Leishmania donovani LDBPK_241810 GCV_T domain-containing protein [E9BH43]

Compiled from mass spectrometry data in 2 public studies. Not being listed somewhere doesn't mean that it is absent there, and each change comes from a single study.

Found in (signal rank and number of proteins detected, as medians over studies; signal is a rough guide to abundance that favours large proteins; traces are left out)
* axenic amastigotes  no. 1600 of 2500 (1 study)
* cultured cells  no. 2500 of 5800 (2 studies, 1800 to 3100)

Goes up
* 48 h putrescine starvation vs putrescine-supplemented 0 h, in Leishmania donovani ornithine decarboxylase deletion (del-odc) promastigotes: 1.5x (n=3)